== Brugia malayi Bm1_28435 (Macrophage migration inhibitory factor homolog) ==

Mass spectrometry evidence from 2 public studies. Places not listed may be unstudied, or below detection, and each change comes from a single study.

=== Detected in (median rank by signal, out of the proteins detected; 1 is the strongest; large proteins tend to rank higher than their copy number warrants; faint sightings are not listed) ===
- adult male worm (Brugia malayi with Wolbachia endosymbiont of Brugia malayi) [rank 100 of 700 (1 study)]
- adult female worm (Brugia malayi with Wolbachia endosymbiont of Brugia malayi) [rank 300 of 670 (1 study)]
- microfilariae (Brugia malayi with Wolbachia endosymbiont of Brugia malayi) [rank 460 of 1200 (1 study)]

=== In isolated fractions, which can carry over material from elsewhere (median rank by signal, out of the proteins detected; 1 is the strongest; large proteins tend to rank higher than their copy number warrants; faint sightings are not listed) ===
- adult worm surface, surface-released proteins (Brugia malayi with Wolbachia endosymbiont of Brugia malayi) [rank 15 of 280 (1 study)]
- adult female worm, membranes (Brugia malayi with Wolbachia endosymbiont of Brugia malayi) [rank 31 of 630 (1 study)]